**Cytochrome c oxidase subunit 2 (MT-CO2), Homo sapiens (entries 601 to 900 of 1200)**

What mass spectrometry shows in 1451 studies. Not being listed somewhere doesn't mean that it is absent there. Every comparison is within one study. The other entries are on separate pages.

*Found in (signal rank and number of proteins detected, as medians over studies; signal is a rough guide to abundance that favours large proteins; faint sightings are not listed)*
- A431/CCKBR cells	#980 of 3500 (1 study)
- telencephalic organoids	#1300 of 5900 (1 study)
- adipocytes	#1000 of 3700 (2 studies, 180 to 1800)
- feces	#410 of 610 (1 study)
- glioma stem cells	#1400 of 7000 (3 studies, 1300 to 1600)
- C1R cells	#790 of 2200 (1 study)
- glioblastoma tumor	#930 of 3100 (1 study)
- brainstem organoids	#910 of 3000 (1 study)
- pericytes (Homo sapiens with Human immunodeficiency virus 1 with Severe acute respiratory syndrome coronavirus 2)	#1400 of 6500 (1 study)
- saliva (microbial community with Homo sapiens)	#560 of 1100 (1 study)
- 786-O cells	#680 of 1600 (1 study)
- WI-38 cells	#850 of 2500 (1 study)
- colon cancer cells	#1300 of 6100 (1 study)
- 92-1 cells	#920 of 2900 (1 study)
- SKOV3-IP1 cells	#1400 of 6300 (1 study)
- cerebellar white matter	#520 of 890 (1 study)
- RPE1 cells	#1100 of 3800 (4 studies, 700 to 1300)
- A549 cells (Homo sapiens with Human adenovirus C serotype 5)	#1300 of 5600 (1 study)
- RPTEC/TERT1 cells	#1000 of 3300 (2 studies, 710 to 1300)
- alveoli	#660 of 1400 (1 study)
- iPSC-derived neural stem cells	#680 of 1500 (1 study)
- skull bone marrow	#1200 of 4300 (1 study)
- cardiac fibroblasts	#1000 of 3200 (2 studies, 700 to 1300)
- HSC-6 cells	#1000 of 3200 (1 study)
- DKFZ-BT40 cells	#1300 of 5600 (1 study)
- SUIT-2 cells	#860 of 2300 (2 studies, 840 to 870)
- 293T cells	#1300 of 5400 (2 studies, 930 to 1700)
- MOLT-4 cells	#1300 of 5600 (2 studies, 580 to 2100)
- KM12 cells	#1300 of 5500 (2 studies, 81 to 2600)
- 3D bone model	#1000 of 3300 (1 study)
- MOLT-16 cells	#1100 of 3400 (1 study)
- tumor	#1400 of 6200 (1 study)
- Hs 578T cells	#1400 of 5800 (1 study)
- AsPC-1 cells	#1200 of 4000 (3 studies, 640 to 1400)
- oral squamous cell carcinoma tissue	#760 of 1700 (1 study)
- circulating osteoprogenitor cells	#980 of 2900 (1 study)
- KARPAS-45 cells	#1100 of 3400 (1 study)
- meninges	#1000 of 3100 (1 study)
- UPMM3 cells	#1100 of 3200 (1 study)
- bone marrow stromal stem cells	#1100 of 3700 (1 study)
- RS4;11 cells	#1400 of 5800 (1 study)
- trophectoderm-like cells	#1800 of 8600 (1 study)
- GP2d cells	#1500 of 6200 (1 study)
- P12-ICHIKAWA cells	#1100 of 3300 (1 study)
- UT-7 cells	#1500 of 5900 (1 study)
- Ewing sarcoma xenograft tumors (Homo sapiens with Mus musculus)	#1400 of 5600 (1 study)
- pancreatic tumor stroma	#840 of 1900 (1 study)
- MO3.13 cells	#860 of 2000 (2 studies, 620 to 1100)
- PEER cells	#1100 of 3400 (1 study)
- medial ganglionic eminence	#530 of 760 (1 study)
- pelvis bone marrow	#1400 of 5500 (1 study)
- SW480 and SW620 cells	#1200 of 3700 (1 study)
- CCRF-CEM cells	#1200 of 3600 (1 study)
- CFPAC-1 cells	#910 of 2200 (2 studies, 900 to 930)
- SQ20B cells	#1100 of 3200 (1 study)
- OSU-CLL cells	#570 of 840 (1 study)
- H226 cells	#1100 of 3100 (1 study)
- oocytes	#860 of 1900 (1 study)
- SF188 cells	#1000 of 2800 (1 study)
- 293T cells (Homo sapiens with Severe acute respiratory syndrome coronavirus 2)	#1700 of 7600 (1 study)
- BxPC-3 cells	#1100 of 3300 (3 studies, 800 to 1100)
- SK-N-SH cells	#1100 of 3300 (1 study)
- UPMM2 cells	#1100 of 3000 (1 study)
- ACHN cells	#1200 of 3400 (1 study)
- ARPE-19 cells	#1600 of 6600 (2 studies, 300 to 2900)
- iPS cells	#1200 of 3400 (5 studies, 660 to 1500)
- UM-UC-3 cells	#1300 of 4100 (2 studies, 1000 to 1600)
- meibomian gland carcinoma cells	#1200 of 3800 (1 study)
- coronary artery endothelial cells	#1400 of 4700 (3 studies, 460 to 1900)
- Ramos cells	#1400 of 4500 (5 studies, 520 to 2100)
- HMEC-1 cells	#1200 of 3300 (1 study)
- tumor pericytes	#1500 of 5600 (1 study)
- HPAC cells	#1000 of 2400 (3 studies, 910 to 1100)
- mammary gland	#630 of 950 (1 study)
- Huh7 cells (Homo sapiens with MERS coronavirus)	#1700 of 6900 (1 study)
- Ewing sarcoma cells	#1800 of 7300 (1 study)
- Mono-Mac-6 cells	#1600 of 6000 (1 study)
- ACH-3P cells	#1100 of 2600 (1 study)
- tumor-associated macrophages	#1400 of 4700 (2 studies, 690 to 2200)
- ERα-CALUX cells	#1400 of 4700 (1 study)
- NT2-D1 cells	#1500 of 4800 (1 study)
- pancreatic cancer cells	#1600 of 5900 (2 studies, 460 to 2800)
- bronchial epithelial cells	#1400 of 4600 (2 studies, 410 to 2500)
- placenta	#850 of 1600 (3 studies, 580 to 990)
- epidermis of skin equivalent	#1300 of 3700 (1 study)
- KBM-7 cells	#1900 of 7500 (1 study)
- SK-N-SH cells (Homo sapiens with West Nile virus)	#1200 of 3200 (1 study)
- Hs 766T cells	#1100 of 2400 (2 studies, 880 to 1300)
- double-positive cells	#1700 of 5800 (1 study)
- iris	#1200 of 2800 (1 study)
- choroid plexus organoids	#1800 of 6300 (1 study)
- MM6 cells	#1700 of 5900 (1 study)
- SK-N-SH cells (Homo sapiens with Japanese encephalitis virus)	#1300 of 3200 (1 study)
- SW48 cells	#1300 of 3400 (1 study)
- iPSC-derived skeletal muscle cells	#770 of 1200 (1 study)
- blastocyst	#1700 of 5800 (1 study)
- LOUCY cells	#1400 of 3600 (1 study)
- Panc 10.05 cells	#1700 of 5500 (1 study)
- BPH1 cells	#910 of 1600 (1 study)
- HEK293A cells	#1500 of 4400 (1 study)
- HFE cells	#940 of 1700 (1 study)
- MDA-MB-231-LM2 cells	#1700 of 5600 (1 study)
- cervical squamous cell carcinoma cells	#1800 of 6300 (1 study)
- neural stem cell spheroids	#1200 of 2600 (1 study)
- fibroblasts (Homo sapiens with Murine respirovirus)	#2000 of 7300 (1 study)
- amnion	#1100 of 2100 (1 study)
- A549-hACE2 cells	#1900 of 6700 (1 study)
- Caki-1 cells	#1100 of 2200 (3 studies, 330 to 1400)
- neurons	#1800 of 5800 (1 study)
- ALL-SIL cells	#1400 of 3300 (1 study)
- JJN-3 cells	#2200 of 8400 (1 study)
- MKL-1 cells (Homo sapiens with Merkel cell polyomavirus)	#1500 of 3900 (1 study)
- NCI-H1650 cells	#1400 of 3300 (1 study)
- Caki-2 cells	#1400 of 3300 (1 study)
- NALM-6 cells	#2200 of 8100 (1 study)
- iPSC-derived neural cells	#2200 of 8300 (1 study)
- RT-112 cells	#1200 of 2600 (1 study)
- uterine fluid	#1200 of 2400 (1 study)
- A549-hACE2 cells (Homo sapiens with Severe acute respiratory syndrome coronavirus 2)	#2000 of 6700 (1 study)
- cultured breast cell line	#2100 of 6900 (1 study)
- A549 cells (Homo sapiens with Simian adenovirus Y25 with Severe acute respiratory syndrome coronavirus 2)	#2000 of 6400 (1 study)
- HFF cells infected with parasites (Toxoplasma gondii with Homo sapiens)	#1600 of 4000 (1 study)
- Caco-2 cells (Homo sapiens with Severe acute respiratory syndrome coronavirus 2)	#1800 of 5100 (4 studies, 950 to 2400)
- HPB-ALL cells	#1400 of 3200 (1 study)
- HBLAK cells	#1200 of 2400 (1 study)
- 451Lu cells	#1600 of 4000 (1 study)
- bladder cancer cell lines	#1800 of 4900 (1 study)
- SK-BR-3 cells	#1900 of 5600 (3 studies, 400 to 2900)
- lymphoblastoid cells	#1500 of 3600 (2 studies, 840 to 2200)
- GSC456 glioblastoma stem cells	#2100 of 7000 (1 study)
- ECRF24 cells	#1500 of 3300 (1 study)
- Patu-T cells	#1400 of 2800 (1 study)
- BT-20 cells	#2000 of 6000 (2 studies, 270 to 3700)
- CD34+ hematopoietic stem/progenitor cells	#2200 of 7000 (1 study)
- U1 cells (Homo sapiens with Human immunodeficiency virus 1)	#2100 of 6400 (1 study)
- SNU-C5 cells (Homo sapiens with Escherichia coli)	#2500 of 9100 (1 study)
- OCI-Ly1 cells	#2300 of 7900 (1 study)
- pancreatic β-like cell spheroids	#1300 of 2400 (1 study)
- LNCaP-abl cells	#1100 of 1900 (1 study)
- U937 cells	#1900 of 5400 (6 studies, 1000 to 2700)
- metastatic pancreatic ductal adenocarcinoma tumor	#2200 of 7000 (1 study)
- myoblasts	#1600 of 3400 (1 study)
- Tig120 fibroblasts	#1600 of 3500 (1 study)
- SCC61 cells	#1600 of 3300 (1 study)
- SNU-C5 cells	#2500 of 8000 (1 study)
- Huh7 cells (Homo sapiens with Severe acute respiratory syndrome coronavirus 2)	#2100 of 5900 (2 studies, 1900 to 2400)
- CHME3 cells	#1700 of 3800 (1 study)
- OKF6/TERT1 cells	#1800 of 4100 (1 study)
- NCI-H929 cells	#2600 of 8500 (1 study)
- MDA-MB-436 cells	#1100 of 1600 (1 study)
- 1BR3-hTERT cells	#2400 of 7400 (1 study)
- MRC-5 cells	#2200 of 5900 (1 study)
- myoblasts (Homo sapiens with Zika virus)	#1600 of 3300 (1 study)
- dermal microvascular endothelial cells	#2300 of 6500 (1 study)
- breast cell lines	#1400 of 2300 (1 study)
- myospheres	#1400 of 2500 (1 study)
- low-grade serous ovarian carcinoma cell lines	#2100 of 5500 (1 study)
- RC-K8 cells	#2600 of 7800 (1 study)
- metastatic tumor	#1300 of 2100 (1 study)
- MRC-5 cells (Homo sapiens with Simian adenovirus Y25 with Severe acute respiratory syndrome coronavirus 2)	#2300 of 5900 (1 study)
- bone marrow plasma cells	#2100 of 4900 (2 studies, 1500 to 2700)
- HFFF-TERT fibroblasts (Homo sapiens with Vaccinia virus)	#2500 of 6900 (2 studies, 2100 to 2800)
- nasal mucosa	#1900 of 4000 (1 study)
- KM12L4a cells	#2300 of 5600 (1 study)
- 1411H cells	#1400 of 2100 (1 study)
- cortical neurons	#1400 of 2200 (1 study)
- WM-266-4 cells	#1500 of 2500 (1 study)
- SGBS preadipocytes	#1600 of 2600 (1 study)
- LS174T cells	#2100 of 4700 (2 studies, 1500 to 2700)
- neuroblastoma cells	#1900 of 3800 (1 study)
- NCI-H1568 cells	#2600 of 7200 (1 study)
- TEX cells	#2600 of 6800 (1 study)
- D283 Med cells	#3000 of 9600 (1 study)
- HFFF-TERT fibroblasts	#2600 of 6900 (2 studies, 2100 to 3200)
- NCH82 cells	#1600 of 2600 (1 study)
- synovial membrane	#2700 of 7000 (1 study)
- iPSC-derived retinal pigment epithelium	#2800 of 7600 (1 study)
- colorectal cancer organoids	#2500 of 6300 (2 studies, 1300 to 3800)
- mesenchymal stem cells	#2200 of 4800 (4 studies, 95 to 3800)
- HCCLM3 cells	#2500 of 5800 (1 study)
- alveolar type 2 epithelial cells	#1600 of 2600 (1 study)
- bronchial epithelial cells (Homo sapiens with Severe acute respiratory syndrome coronavirus 2)	#2400 of 5400 (1 study)
- A-498 cells	#2400 of 5300 (2 studies, 2000 to 2800)
- bronchial epithelial cells (Homo sapiens with Severe acute respiratory syndrome-related coronavirus)	#2400 of 5400 (1 study)
- JSQ-3 cells	#1900 of 3300 (1 study)
- vertebra bone marrow	#2500 of 5400 (1 study)
- MCF7 and T47D cells	#2900 of 7400 (1 study)
- cancer cell lines	#2800 of 6900 (2 studies, 1400 to 4300)
- HaCaT cells (Homo sapiens with Human alphaherpesvirus 1)	#2800 of 6600 (1 study)
- iPSC-derived neuronal cells	#3000 of 7600 (1 study)
- KMS-34 cells	#2400 of 4700 (1 study)
- RD cells (Homo sapiens with Enterovirus A71)	#1800 of 2600 (1 study)
- VL-17A cells	#2800 of 6100 (1 study)
- kidney tubular epithelial cells	#3400 of 9200 (1 study)
- K029A cells	#2800 of 6300 (1 study)
- pluripotent stem cell-derived neurons	#2300 of 4100 (1 study)
- luminal progenitor cells	#2800 of 5800 (1 study)
- AC16 cells (Homo sapiens with Severe acute respiratory syndrome coronavirus 2)	#2500 of 4400 (1 study)
- stem cell-derived cerebral organoids	#2800 of 5600 (1 study)
- Flp-In 293 cells	#3400 of 7700 (1 study)
- MEL202 R625G-DEG cells	#3500 of 7900 (1 study)
- SK-N-SH cells (Homo sapiens with Severe acute respiratory syndrome coronavirus 2)	#2800 of 4600 (1 study)
- THP-1 macrophages (Homo sapiens with Vaccinia virus)	#3400 of 7200 (1 study)
- Hep3B2.1-7 cells	#3300 of 6600 (1 study)
- T-ALL cells	#3500 of 7500 (1 study)
- endothelial cells	#2700 of 4300 (1 study)
- mesangial cells	#3500 of 6800 (1 study)
- fibroblasts (Homo sapiens with Human betaherpesvirus 5)	#3500 of 6900 (1 study)
- fibroblasts (Homo sapiens with human cytomegalovirus)	#3500 of 6600 (1 study)
- osteoblasts	#3600 of 7100 (1 study)
- embryoid bodies	#3700 of 7200 (1 study)
- giant cell tumor of bone cells	#3700 of 7000 (1 study)
- SNU-423 cells	#3600 of 6600 (1 study)
- mammary xenograft tumor (Homo sapiens with Mus musculus)	#4000 of 8100 (1 study)
- HLE-B3 cells	#3200 of 4600 (1 study)
- lymphoma cell lines	#4500 of 9100 (1 study)
- renal proximal tubular epithelial cells	#4200 of 7500 (1 study)
- osteosarcoma cells	#4200 of 7100 (1 study)
- midbrain organoids	#3900 of 6300 (1 study)
- renal proximal tubular epithelial cells (Homo sapiens with BK polyomavirus)	#4300 of 7500 (1 study)
- HFFF-TERT fibroblasts (Homo sapiens with human cytomegalovirus)	#3800 of 5800 (1 study)
- urothelial cells	#5000 of 7500 (1 study)
- urothelial cells (Homo sapiens with BK polyomavirus)	#5000 of 7500 (1 study)

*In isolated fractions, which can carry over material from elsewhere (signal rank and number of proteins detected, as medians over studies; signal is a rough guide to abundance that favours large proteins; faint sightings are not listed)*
- P493-6 cells, membranes	#3 of 2700 (1 study)
- Jurkat cells, SMA-resistant membranes	#4 of 1500 (1 study)
- induced pluripotent stem cells, mitochondria-enriched membranes	#14 of 3300 (1 study)
- dermal fibroblasts, extracellular matrix	#15 of 1400 (1 study)
- HCT116 cells, mitochondria	#22 of 2700 (1 study)
- angular gyrus, sarkosyl-insoluble fraction	#38 of 7500 (1 study)
- substantia nigra, synaptosomes	#15 of 1100 (1 study)
- K562 cells, SMA-resistant membranes	#14 of 710 (1 study)
- SH-SY5Y cells, cell surface	#30 of 2300 (1 study)
- umbilical vein endothelial cells, mitochondria	#41 of 2900 (1 study)
- retina, RIPA buffer extract	#53 of 4600 (1 study)
- HEK293F cells, microsomes	#48 of 3500 (1 study)
- HEK293T cells, mitochondria	#43 of 2800 (3 studies, 23 to 47)
- KG-1a cells, SMA-resistant membranes	#43 of 2700 (1 study)
- IMR-90 cells, insoluble fraction	#72 of 7300 (1 study)
- U2OS cells, mitochondrial membranes	#51 of 3600 (1 study)
- K562 cells, mitochondria	#49 of 3100 (1 study)
- activated naive B cells, membranes	#15 of 290 (1 study)
- lung adenocarcinoma cell lines, membranes	#46 of 2200 (1 study)
- MDA-MB-231 cells, membranes	#65 of 4300 (1 study)
- MDA-MB-231 cells, mitochondria	#46 of 2100 (1 study)
- NALM-6 cells, SMA-resistant membranes	#25 of 580 (1 study)
- fibroblasts, mitochondria-enriched membranes	#58 of 3100 (1 study)
- skeletal muscle, mitochondria-enriched fraction	#39 of 1100 (1 study)
- HEK293F cells, nucleus	#88 of 5100 (1 study)
- HL-60 cells, SMA-resistant membranes	#48 of 1400 (1 study)
- SH-SY5Y cells, mitochondria	#78 of 3000 (1 study)
- CD138+ myeloma plasma cells, cell surface	#28 of 330 (1 study)
- middle frontal gyrus, membranes	#64 of 1700 (1 study)
- U2OS cells, mitochondria-enriched membranes	#100 of 3900 (1 study)
- SH-SY5Y cells, extracellular neuromelanin-like granules	#77 of 1900 (1 study)
- substantia nigra, neuromelanin granules	#76 of 1800 (1 study)
- MCF7 cells, membrane and organelle fraction	#79 of 1800 (1 study)
- liver, low-speed pellet	#110 of 3600 (1 study)
- MCF-12F cells, mitochondria	#89 of 2100 (1 study)
- T47D cells, mitochondria	#92 of 2100 (1 study)
- 16HBE14o- cells, microvesicles	#130 of 3800 (1 study)
- RPMI 8226 cells, cell surface	#120 of 2900 (2 studies, 92 to 140)
- liver, microsomes	#140 of 3800 (1 study)
- K562 cells, mitochondria insoluble fraction	#120 of 2700 (1 study)
- A549 cells, nucleus	#90 of 1500 (1 study)
- endothelial cells, insoluble aggregate fraction	#22 of 90 (1 study)
- umbilical vein endothelial cells, mitochondria (Homo sapiens with Acinetobacter baumannii)	#120 of 2600 (1 study)
- HEK293 cells, mitochondria	#140 of 3100 (6 studies, 31 to 220)
- HEK293 cells, exported nanoparticle-condensate complexes	#130 of 2500 (1 study)
- cerebral cortex, microvessels	#200 of 6100 (1 study)
- brain white matter, myelin	#180 of 4600 (1 study)
- MM.1S cells, cell surface	#150 of 2900 (1 study)
- BV-173 cells, cell surface	#140 of 2500 (1 study)
- T128 cells, cell surface	#150 of 2800 (1 study)
- lung, insoluble fraction	#110 of 1400 (1 study)
- foreskin fibroblasts, cytoplasm	#220 of 5900 (1 study)
- engineered vascular tissue, soluble extract	#270 of 8100 (1 study)
- myeloma cell lines, cell surface	#88 of 850 (1 study)
- HL-60 cells, nucleus	#130 of 1900 (1 study)
- myeloma plasma cells, cell surface	#140 of 2000 (1 study)
- skin, amyloid fibril extract	#130 of 1900 (1 study)
- BEAS-2B cells, cytoplasm	#190 of 3800 (1 study)
- brain, extracellular matrix	#110 of 1200 (1 study)
- L363 cells, cell surface	#170 of 3000 (1 study)
- fetal cortex cerebroids, insoluble extracellular matrix fraction	#160 of 2500 (1 study)
- engineered vascular tissue, ECM-enriched extract (guanidine)	#300 of 7800 (1 study)
- AMO-1 cells, cell surface	#170 of 2600 (3 studies, 78 to 200)
- Kelly cells, plasma membrane	#200 of 3400 (1 study)
- NLF cells, plasma membrane	#240 of 4300 (1 study)
- DOK cells, migrasomes	#170 of 2300 (1 study)
- BLaER1 cells, chromatin	#250 of 4800 (1 study)
- EBV B lymphoblastoid cells, cell surface	#200 of 2700 (1 study)
- BEAS-2B cells, nucleus	#230 of 3600 (1 study)
- foreskin fibroblasts, nucleus	#260 of 4500 (1 study)
- cerebral cortex, insoluble fraction	#130 of 1200 (1 study)
- lung, soluble fraction	#180 of 2300 (1 study)
- RS4;11 cells, cell surface	#200 of 2600 (1 study)
- fibroblasts, mitochondria	#190 of 2300 (1 study)
- HCT116 cells, nucleus	#260 of 4100 (2 studies, 170 to 360)
- SK-N-BE(2)-C cells, plasma membrane	#290 of 4900 (1 study)
- cerebral cortex, synaptoneurosomes	#310 of 5400 (1 study)